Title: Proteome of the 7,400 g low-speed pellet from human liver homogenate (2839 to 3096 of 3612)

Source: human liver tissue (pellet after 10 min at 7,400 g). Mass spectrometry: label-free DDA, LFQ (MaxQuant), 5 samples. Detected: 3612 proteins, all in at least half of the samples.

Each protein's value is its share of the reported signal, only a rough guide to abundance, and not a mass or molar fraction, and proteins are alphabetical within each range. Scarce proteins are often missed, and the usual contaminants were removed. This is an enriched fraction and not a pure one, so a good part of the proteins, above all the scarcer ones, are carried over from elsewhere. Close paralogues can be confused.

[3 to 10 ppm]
Gene name,Protein id,Usual location
ABCD4,O14678,endoplasmic reticulum and lysosome
ABHD15,Q6UXT9,secreted
ABHD2,P08910,cell projection and cilium
ACTR1B,P42025,cytoplasm and cytoskeleton
AGFG1,P52594,nucleus and cytoplasmic vesicle
AGPAT1,Q99943,endoplasmic reticulum
AKR1B1,P15121,cytoplasm
ALAS1,P13196,mitochondrion
ALG8,Q9BVK2,endoplasmic reticulum
ALG9,Q9H6U8,endoplasmic reticulum
ALOX5AP,P20292,nucleus and endoplasmic reticulum
ALPK3,Q96L96,nucleus
AMPD2,Q01433,
AP1S1,P61966,Golgi and cytoplasmic vesicle membrane
ARHGEF7,Q14155,cell junction and focal adhesion
ATL2,Q8NHH9,endoplasmic reticulum
BLVRA,P53004,cytoplasm and cytosol
BRI3BP,Q8WY22,mitochondrion
BTD,P43251,secreted and extracellular space
BTN3A3,O00478,cell membrane
C11orf98,E9PRG8,
C2,P06681,secreted and cell surface
CARD19,Q96LW7,nucleus and endoplasmic reticulum
CAV2,P51636,nucleus and cytoplasm
CCDC51,Q96ER9,mitochondrion
CD2AP,Q9Y5K6,cytoplasm and cytoskeleton
CD9,P21926,cell membrane and membrane
CES3,Q6UWW8,endoplasmic reticulum
CHMP5,Q9NZZ3,cytoplasm and cytosol
CHST13,Q8NET6,Golgi
CLCC1,Q96S66,endoplasmic reticulum
CLPTM1L,Q96KA5,endoplasmic reticulum
COMMD2,Q86X83,cytoplasm
COMMD4,Q9H0A8,cytoplasm and nucleus
COX15,Q7KZN9,mitochondrion
CPSF3,Q9UKF6,nucleus
CREB1/CREM,P16220,nucleus
CRYAB,P02511,cytoplasm and nucleus
CSNK2A2,P19784,nucleus and cytoplasm
CUL4B,Q13620,cytoplasm and nucleus
CYP3A7,P24462,endoplasmic reticulum and microsome membrane
DDX54,Q8TDD1,nucleus and nucleolus
DENND10/DENND10P1,Q8TCE6,late endosome
DNAJC10,Q8IXB1,endoplasmic reticulum
DNAJC13,O75165,early endosome and early endosome membrane
DNAJC19,Q96DA6,mitochondrion
DNAJC5,Q9H3Z4,cytoplasm and cytosol
DOCK7,Q96N67,cell projection and axon
DRAP1,Q14919,nucleus
EML2,O95834,cytoplasm and cytoskeleton
ENG,P17813,cell membrane
EPN1,Q9Y6I3,cytoplasm and cell membrane
ERGIC3,Q9Y282,endoplasmic reticulum and Golgi
EVL,Q9UI08,cytoplasm and cytoskeleton
EXOC3,O60645,cytoplasm and perinuclear region
EXOC5,O00471,cytoplasm and midbody
EXOSC2,Q13868,cytoplasm and nucleus
FAM151A,Q8WW52,membrane
FAM98B,Q52LJ0,nucleus and cytoplasm
FCN3,O75636,secreted
FES,P07332,cytoplasm and cytosol
FGL1,Q08830,secreted
FHIT,P49789,cytoplasm and mitochondrion
FIP1L1,Q6UN15,nucleus
G6PD,P11413,cytoplasm and cytosol
GCLM,P48507,
GFUS,Q13630,
GMPPB,Q9Y5P6,cytoplasm
GMPR2,Q9P2T1,
GNB4,Q9HAV0,
GNL1,P36915,
GOPC,Q9HD26,cytoplasm and Golgi
GPHN,Q9NQX3,postsynaptic cell membrane and cell membrane
GPS1,Q13098,cytoplasm and nucleus
GRN,P28799,secreted and lysosome
GSTT2B/GSTT2,P0CG30,cytoplasm and cytosol
H1-1,Q02539,nucleus and chromosome
H7C417,H7C417,
HABP2,Q14520,secreted
HEATR1,Q9H583,nucleus and nucleolus
HEPACAM,Q14CZ8,cytoplasm and cell membrane
HGH1,Q9BTY7,
HK3,P52790,
HLA-DPA1,P20036,cell membrane and endoplasmic reticulum
HNF4A,P41235,nucleus
HPCAL1/HPCA,P37235,membrane
HTATSF1,O43719,nucleus and chromosome
INSR,P06213,cell membrane and late endosome
INTS1,Q8N201,nucleus
IPO9,Q96P70,cytoplasm and nucleus
IRF6,O14896,nucleus and cytoplasm
ITSN1,Q15811,endomembrane system and synapse
KANK1,Q14678,cytoplasm and cell cortex
KYAT3,Q6YP21,
LARP4,Q71RC2,cytoplasm and stress granule
LARS2,Q15031,mitochondrion
LIMD1,Q9UGP4,cytoplasm and nucleus
LMAN2L,Q9H0V9,endoplasmic reticulum and Golgi
LPCAT2,Q7L5N7,endoplasmic reticulum and Golgi
LRG1,P02750,secreted
LSM12,Q3MHD2,cytoplasm
LSM4,Q9Y4Z0,nucleus
LYRM4,Q9HD34,mitochondrion and nucleus
MAN1A1,P33908,Golgi
MAPK14,Q16539,cytoplasm and nucleus
MARS1,P56192,cytoplasm and cytosol
MBNL1,Q9NR56,nucleus and cytoplasm
METAP1,P53582,cytoplasm
MISP3,Q96FF7,
MPP1,Q00013,cell membrane and cell projection
MPV17,P39210,mitochondrion
MRPL13,Q9BYD1,mitochondrion
MRPL15,Q9P015,mitochondrion
MRPL3,P09001,mitochondrion
MRPL48,Q96GC5,mitochondrion
MRPS25,P82663,mitochondrion
MRPS26,Q9BYN8,mitochondrion
MRPS31,Q92665,mitochondrion
MRRF,Q96E11,mitochondrion
MST1,P26927,secreted
MT-ATP8,P03928,mitochondrion
MTMR10,Q9NXD2,
MTPAP,Q9NVV4,cytoplasm and mitochondrion
MXRA7,P84157,membrane
MYD88,Q99836,cytoplasm and nucleus
MYO5B,Q9ULV0,cytoplasm
MYORG,Q6NSJ0,nucleus and endoplasmic reticulum
NAA15,Q9BXJ9,cytoplasm and nucleus
NAP1L4,Q99733,nucleus and cytoplasm
NAPG,Q99747,membrane and Golgi
NAT1,P18440,cytoplasm
NCEH1,Q6PIU2,cell membrane and microsome
NEDD4,P46934,cytoplasm and nucleus
NENF,Q9UMX5,secreted and extracellular space
NES,P48681,
NFU1,Q9UMS0,mitochondrion and cytoplasm
NME1,P15531,cytoplasm and nucleus
NOL6,Q9H6R4,nucleus and nucleolus
NOP10,Q9NPE3,nucleus and nucleolus
NRM,Q8IXM6,nucleus
NUDT9,Q9BW91,mitochondrion
NUMB,P49757,cell membrane and endosome membrane
NUP54,Q7Z3B4,nucleus and nuclear pore complex
ORMDL2/ORMDL1,Q53FV1,endoplasmic reticulum
OS9,Q13438,endoplasmic reticulum
OXLD1,Q5BKU9,
PAFAH1B2,P68402,cytoplasm
PAIP1,Q9H074,cytoplasm
PALLD,Q8WX93,cytoplasm and cytoskeleton
PCM1,Q15154,cytoplasm and cytoskeleton
PCTP,Q9UKL6,cytoplasm
PDCD10,Q9BUL8,cytoplasm and Golgi
PDCD6,O75340,endoplasmic reticulum and cytoplasmic vesicle
PDK2,Q15119,mitochondrion
PES1,O00541,nucleus and nucleolus
PEX13,Q92968,peroxisome
PHLDB2,Q86SQ0,cytoplasm and cell cortex
PIGS,Q96S52,endoplasmic reticulum
PIK3R1,P27986,
PITPNA,Q00169,cytoplasm and nucleus
PLEK,P08567,
PLIN5,Q00G26,lipid droplet and cytoplasm
PLPP3,O14495,cell membrane and basolateral cell membrane
PLS1,Q14651,cytoplasm and cell projection
PLSCR1,O15162,cell membrane and nucleus
PLSCR4,Q9NRQ2,cell membrane and nucleus
PPFIBP1,Q86W92,cytoplasm and cell cortex
PPFIBP2,Q8ND30,
PPP1R12A,O14974,cytoplasm and cytoskeleton
PPP1R7,Q15435,nucleus
PREP,P48147,cytoplasm
PRG4,Q92954,secreted
PRMT1,Q99873,nucleus and nucleoplasm
PRMT5,O14744,cytoplasm and nucleus
PROS1,P07225,secreted
PRPS2,P11908,
PTBP3,O95758,
PTGIS,Q16647,endoplasmic reticulum
PTPMT1,Q8WUK0,mitochondrion
PTPN23,Q9H3S7,nucleus and cytoplasm
PTPRC,P08575,cell membrane and membrane raft
PVR,P15151,cell membrane and secreted
QNG1,Q5T6V5,
RASIP1,Q5U651,cytoplasm and perinuclear region
RBM17,Q96I25,nucleus
RDH5,Q92781,endoplasmic reticulum
RNASET2,O00584,secreted and lysosome
RNF31,Q96EP0,cytoplasm
ROCK1,Q13464,cytoplasm and cytoskeleton
RPA2,P15927,nucleus and pml body
RPL7L1,Q6DKI1,
RRP12,Q5JTH9,nucleus and nucleolus
RRS1,Q15050,nucleus and nucleolus
RTN4IP1,Q8WWV3,mitochondrion
SAFB2,Q14151,cytoplasm and nucleus
SBF1,O95248,cytoplasm and perinuclear region
SDC4,P31431,membrane and secreted
SERINC1,Q9NRX5,endoplasmic reticulum
SHROOM1,Q2M3G4,cytoplasm and cytoskeleton
SHTN1,A0MZ66,perikaryon and cell projection
SIN3A,Q96ST3,nucleus and nucleolus
SKIC3,Q6PGP7,cytoplasm and nucleus
SKIC8,Q9GZS3,nucleus and cytoplasm
SLC22A3,O75751,cell membrane and apical cell membrane
SLC30A10,Q6XR72,cell membrane and Golgi
SLC30A9,Q6PML9,mitochondrion and nucleus
SMAP,O00193,
SMARCD2,Q92925,nucleus
SMARCE1,Q969G3,nucleus
SMIM20,Q8N5G0,mitochondrion and secreted
SMPD4,Q9NXE4,endoplasmic reticulum and Golgi
SNAP29,O95721,cytoplasm and Golgi
SNAPIN,O95295,membrane and cytoplasm
SNTB2,Q13425,membrane and cytoplasmic vesicle
SPNS1,Q9H2V7,lysosome and mitochondrion
SRBD1,Q8N5C6,
SRP19,P09132,cytoplasm and nucleus
SRSF4,Q08170,nucleus
STAG2,Q8N3U4,nucleus and chromosome
STK24,Q9Y6E0,cytoplasm and nucleus
STX8,Q9UNK0,membrane
SYMPK,Q92797,cytoplasm and cytoskeleton
TBC1D24,Q9ULP9,cell membrane and cytoplasm
TBK1,Q9UHD2,cytoplasm
TCAF1,Q9Y4C2,cell membrane
TDO2,P48775,
THOC6,Q86W42,nucleus
TIMM23/TIMM23B,O14925,mitochondrion
TLN2,Q9Y4G6,cytoplasm and cell junction
TM9SF4,Q92544,membrane and Golgi
TMEM30A,Q9NV96,membrane and cell membrane
TMEM82,A0PJX8,membrane
TNPO1,Q92973,cytoplasm and nucleus
TOMM20,Q15388,mitochondrion
TRAPPC3,O43617,Golgi and endoplasmic reticulum
TRIM56,Q9BRZ2,cytoplasm
TRIR,Q9BQ61,
TRMT112,Q9UI30,nucleus and nucleoplasm
TRNT1,Q96Q11,mitochondrion and cytoplasm
TSG101,Q99816,cytoplasm and early endosome membrane
TTC7B,Q86TV6,cytoplasm and cytosol
TTPAL,Q9BTX7,
TUBB6,Q9BUF5,cytoplasm and cytoskeleton
TUBG1/TUBG2,P23258,cytoplasm and cytoskeleton
UBE2V2,Q15819,
UFD1,Q92890,nucleus and cytoplasm
UGT2A1,D6RFW5,
UMPS,P11172,
UQCC2,Q9BRT2,mitochondrion
USP24,Q9UPU5,
VAMP8,Q9BV40,lysosome and early endosome membrane
VMP1,Q96GC9,endoplasmic reticulum and cell membrane
VPS18,Q9P253,late endosome membrane and lysosome
WDR37,Q9Y2I8,cytoplasm and nucleus
XPC,Q01831,nucleus and chromosome
YLPM1,P49750,nucleus
YY1,P25490,nucleus
ZNF638,Q14966,nucleus